Title: Mus musculus Cetn3 (Centrin-3)

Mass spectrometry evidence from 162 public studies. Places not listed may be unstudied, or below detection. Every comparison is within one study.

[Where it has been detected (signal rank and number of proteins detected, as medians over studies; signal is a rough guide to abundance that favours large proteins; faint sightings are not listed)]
spinal cord stem cell cultures; no. 490 of 7700 (1 study)
hematopoietic progenitor cells; no. 1900 of 6600 (1 study)
mini-oocytes; no. 2300 of 6000 (1 study)
forebrain; no. 2800 of 7600 (1 study)
alveolar type 2 cells; no. 2000 of 3700 (1 study)
activated splenocytes; no. 2500 of 5000 (1 study)
Neuro-2a cells; no. 3000 of 7200 (2 studies, 2500 to 3400)
CD8+ T cells; no. 3000 of 6900 (9 studies, middle half 2900 to 4500)
lung fibroblasts; no. 3000 of 7100 (1 study)
retina; no. 3000 of 6800 (2 studies, 2100 to 3900)
neuroblastoma tumor; no. 3300 of 8200 (2 studies, 2800 to 3800)
lens; no. 2100 of 3200 (1 study)
blood progenitor cells; no. 3400 of 8300 (1 study)
embryonic stem cells; no. 2900 of 5700 (16 studies, middle half 2300 to 3500)
pancreatic cancer organoids; no. 2700 of 5100 (1 study)
preMegE bone marrow progenitors; no. 2500 of 4200 (1 study)
ML-1 cells; no. 3200 of 7000 (1 study)
lung adenocarcinoma cells; no. 2900 of 5500 (1 study)
Hoxb8 progenitor cells; no. 2700 of 4800 (1 study)
astrocytes; no. 3200 of 6800 (2 studies, 2600 to 3900)
preCFU-E bone marrow progenitors; no. 2600 of 4400 (1 study)
B cells; no. 3300 of 6800 (2 studies, 2600 to 3900)
LLC cells; no. 2900 of 5500 (1 study)
immortalized bone marrow-derived macrophages; no. 3000 of 5700 (2 studies, 2200 to 3900)
BMA3.1A7 cells; no. 3000 of 5500 (1 study)
round spermatids; no. 3200 of 6100 (2 studies, 3100 to 3300)
microglia; no. 3300 of 6700 (4 studies, 2600 to 3900)
hepatoma cells; no. 3900 of 8600 (1 study)
colon epithelial cells; no. 2900 of 4700 (1 study)
pancreatic cancer cells; no. 3600 of 7100 (1 study)
embryonic fibroblasts; no. 3900 of 8000 (6 studies, 2300 to 5200)
B16-F10 cells; no. 3700 of 7400 (1 study)
spinal cord neural stem cells; no. 3200 of 5400 (1 study)
Hepa 1-6 cells; no. 3400 of 6100 (2 studies, 1600 to 5200)
mast cells; no. 3600 of 6600 (1 study)
posterior presomitic mesoderm; no. 3800 of 7400 (1 study)
femur; no. 3500 of 6200 (1 study)
spermatogonia; no. 3800 of 7300 (1 study)
pluripotent stem cells; no. 3700 of 7000 (1 study)
brain endothelial cells; no. 3300 of 5500 (1 study)
anterior presomitic mesoderm; no. 3900 of 7500 (1 study)
peritoneal macrophages; no. 3700 of 6800 (1 study)
N9 microglia; no. 3600 of 6300 (1 study)
cytotoxic T cells; no. 3600 of 6300 (4 studies, 3200 to 4400)
somites; no. 4000 of 7500 (1 study)
liver; no. 3600 of 6300 (8 studies, middle half 2600 to 4200)
CD4+ T cells; no. 3900 of 7100 (6 studies, 3100 to 4600)
T cells; no. 3800 of 6800 (2 studies, 3700 to 3800)
retinal progenitor cells; no. 3200 of 4700 (1 study)
NSC-34 cells; no. 3700 of 6300 (1 study)
BV-2 cells; no. 3600 of 6200 (3 studies, 3400 to 4300)
colon epithelium (Mus musculus with Citrobacter rodentium); no. 3700 of 6300 (1 study)
Th2 cells; no. 3900 of 7200 (2 studies, 3600 to 4300)
podocytes; no. 4000 of 7400 (1 study)
embryo head; no. 4000 of 7400 (1 study)
cortical neurons; no. 3700 of 6200 (2 studies, 3300 to 4100)
CGR8 cells; no. 3600 of 6000 (1 study)
diaphragm; no. 3700 of 6100 (1 study)
spleen B cells; no. 3600 of 5900 (2 studies, 3400 to 3900)
lymph node T cells; no. 4000 of 7000 (1 study)
lung; no. 4100 of 7400 (8 studies, middle half 2300 to 4900)
RAW264.7 cells; no. 3500 of 5500 (2 studies, 3400 to 3700)
spleen; no. 4400 of 8200 (6 studies, 3500 to 5300)
spermatocytes; no. 4100 of 7000 (1 study)
Ba/F3 cells; no. 3700 of 5700 (1 study)
activated B cells; no. 4400 of 7800 (2 studies, 3100 to 5600)
NIH-3T3 cells; no. 4100 of 6800 (1 study)
forearm bone; no. 4000 of 6400 (1 study)
thoracic aorta; no. 4500 of 7900 (1 study)
embryonic cerebral cortex; no. 3900 of 6200 (2 studies, 3600 to 4300)
neocortex; no. 3600 of 5100 (1 study)
B16 cells; no. 3800 of 5600 (1 study)
pelvis; no. 3900 of 6100 (1 study)
glomerulus; no. 4300 of 7400 (2 studies, 4200 to 4500)
cerebral cortex; no. 4000 of 6300 (1 study)
bone marrow-derived macrophages; no. 4000 of 6300 (5 studies, 3400 to 4400)
small intestine; no. 4200 of 6900 (1 study)
AML cells; no. 3900 of 5600 (1 study)
kidney; no. 4000 of 5900 (5 studies, 2400 to 5400)
kidney tubules; no. 4100 of 6100 (2 studies, 3800 to 4300)
kidney glomerulus; no. 4900 of 8800 (1 study)
tenocytes; no. 4200 of 6200 (1 study)
MutuDC cells; no. 4300 of 6400 (1 study)
glomeruli; no. 5400 of 9700 (1 study)
large intestine; no. 4600 of 7300 (1 study)
intestine; no. 4800 of 7800 (2 studies, 4200 to 5500)
MH22a cells; no. 4300 of 6300 (1 study)
thymus; no. 5000 of 8000 (1 study)
ovary; no. 5000 of 7900 (1 study)
hippocampus; no. 5000 of 7600 (2 studies, 4600 to 5300)
mammary xenograft tumor (Homo sapiens with Mus musculus); no. 5100 of 8100 (1 study)
colon; no. 5600 of 9400 (2 studies, 5200 to 5900)
C2C12 cells; no. 4900 of 7200 (1 study)
stomach; no. 4900 of 7100 (1 study)
IMG microglial cells; no. 5500 of 8100 (1 study)
brain; no. 6800 of 10000 (2 studies, 6500 to 7100)

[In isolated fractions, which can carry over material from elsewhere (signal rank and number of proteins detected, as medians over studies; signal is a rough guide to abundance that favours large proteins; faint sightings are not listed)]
brain microvessels, microvascular fragments; no. 1900 of 9100 (1 study)

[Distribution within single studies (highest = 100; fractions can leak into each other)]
BV-2 cells 100, microglia 69, cultured microglia 17
kidney 100, liver 97, brain 45

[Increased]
LPS + IL-4 stimulation vs naive [primary B cells from mouse lymph nodes, activated in culture]: 2-fold (n=3)
activated vs naive [primary B cells from mouse lymph nodes]: 3.3-fold (n=3)
LPS and IL-4 (24 h) vs naive [CD19+ B cells sorted from lymph nodes of adult C57BL/6 mice]: 2.2-fold (n=3)
anti-CD40 + IL-4 (40 h) vs naive [B cells purified from lymph nodes of adult C57BL/6 mice]: 1.5-fold (n=3)
anti-IgM + anti-CD40 (40 h) vs naive [B cells purified from lymph nodes of adult C57BL/6 mice]: 1.7-fold (n=3)
anti-IgM + anti-CD40 + IL-4 (40 h) vs naive [B cells purified from lymph nodes of adult C57BL/6 mice]: 1.9-fold (n=3)
XO vs XX wild type [female 1.8 XX mouse embryonic stem cells]: 1.6-fold (n=6)
wild-type Citrobacter rodentium infection vs uninfected [intestinal epithelial cells isolated from the colon of mice]: 1.8-fold (n=2)
ischemia-reperfusion injury vs sham, both on control diet [kidney of male mice]: 1.5-fold (n=3)
ischemia-reperfusion injury vs sham, both on methionine-deprived diet [kidney of male mice]: 2.3-fold (n=3)
hepatocyte Tsc1 knockout with RagA GTP vs wild type [livers of adult female mice after 24 h fasting]: 1.4-fold (n=4)
hepatocyte-specific Atg7 knockout vs control [cytoplasmic fraction of livers from 3-month-old C57BL/6 mice]: 4.8-fold
hepatocyte Atg7 knockout with p62 S351A vs control [cytoplasmic fraction of livers from 3-month-old C57BL/6 mice]: 4.1-fold

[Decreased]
TLR9 ligand added vs none, in wild-type B cells stimulated with anti-IgM and anti-CD40 [splenic CD23+ B cells from mice, purified and stimulated in vitro]: 1.7-fold (n=4)
TLR9 ligand added vs none, in Rock1 knockout B cells stimulated with anti-IgM and anti-CD40 [splenic CD23+ B cells from mice, purified and stimulated in vitro]: 1.7-fold (n=4)
200 nM halofuginone (5 h) vs untreated, in eIF2α S/S cells [mouse embryonic fibroblasts with wild-type eIF2α (S/S)]: 1.7-fold (n=2)
Ctu1 knockout vs control, both with 50 nM rapamycin [mouse EPP2 pancreatic cancer cells with doxycycline-induced Cas9]: 1.9-fold (n=5)
Elp3 knockout vs control, both with 50 nM rapamycin [mouse EPP2 pancreatic cancer cells with doxycycline-induced Cas9]: 1.6-fold (n=5)
50 nM rapamycin (40 h) vs DMSO in Ctu1 knockout cells [mouse EPP2 pancreatic cancer cells with doxycycline-induced Cas9]: 1.6-fold (n=5)
450 mOsm/l medium vs 350 mOsm/l control, both at 37 °C [quiescent primary lung fibroblasts from mice, grown to confluence in culture]: 1.4-fold (n=2)
32 °C vs 37 °C, both in 350 mOsm/l medium [quiescent primary lung fibroblasts from mice, grown to confluence in culture]: 1.3-fold (n=2)
Neisseria OMVs (50 µg/mL, 24 h) vs PBS [mouse macrophages in culture]: 2.3-fold (n=3)
LPS (100 ng/ml, 24 h) vs untrained [macrophages differentiated in culture from mouse Hoxb8 progenitors with M-CSF]: 1.9-fold (n=4)
poly(I:C) (10 µg/ml, 24 h) vs untrained [macrophages differentiated in culture from mouse Hoxb8 progenitors with M-CSF]: 2.4-fold (n=4)
CpG vs mock [MutuDC dendritic cell line from mouse]: 1.7-fold (n=3)
postnatal day 5 vs day 2 [oocytes isolated from mouse ovaries]: 2.8-fold (n=6)
IFN-γ activation vs resting [phagosomes isolated from RAW264.7 mouse macrophages]: 1.9-fold (n=3)

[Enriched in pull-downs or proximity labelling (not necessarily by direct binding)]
wild-type Cplx4 peptide pull-down vs SNARE-binding-deficient mutant Cplx4 peptide pull-down [Cplx4 peptide affinity purifications from detergent extracts of adult mouse retina]: 2.5-fold (n=6, technical repeats)

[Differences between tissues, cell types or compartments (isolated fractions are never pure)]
kidney vs brain [Mus musculus]: 2.2-fold higher (n=2)
liver vs brain [Mus musculus]: 2.1-fold higher (n=2)
outer nuclear layer vs photoreceptor segments, in control mice [Mus musculus]: 24-fold lower (n=6)